## VIT_16s0050g01150, Histidine kinase/HSP90-like ATPase domain-containing protein in Vitis vinifera

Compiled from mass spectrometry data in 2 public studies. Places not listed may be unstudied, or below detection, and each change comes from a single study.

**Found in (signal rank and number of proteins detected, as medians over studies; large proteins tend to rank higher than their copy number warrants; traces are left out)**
- leaf (Vitis vinifera with Grapevine red blotch virus)  rank 1500 of 3000 (1 study)
- leaf petiole  rank 2000 of 3900 (1 study)
- leaf  rank 2000 of 2900 (1 study)

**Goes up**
- berry mesocarp of Niagara Rosada grapevine; post-veraison vs pre-veraison: 2.2x (n=3)